## MSMEG_1028 Geranylgeranyl reductase, Mycolicibacterium smegmatis

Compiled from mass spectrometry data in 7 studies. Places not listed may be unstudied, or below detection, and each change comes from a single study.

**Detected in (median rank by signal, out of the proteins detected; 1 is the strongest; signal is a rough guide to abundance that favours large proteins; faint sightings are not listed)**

• cultured cells  rank 430 of 2800 (7 studies, 81 to 770)

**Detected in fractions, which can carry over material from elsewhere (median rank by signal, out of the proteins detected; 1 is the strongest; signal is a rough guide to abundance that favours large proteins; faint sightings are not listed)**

• cultured cells, ribosomes  rank 210 of 3100 (1 study)

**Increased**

• Mycolicibacterium smegmatis wild-type cells grown to mid-log phase in 7H9 medium | riboflavin supplementation vs none | 1.7× (n=3)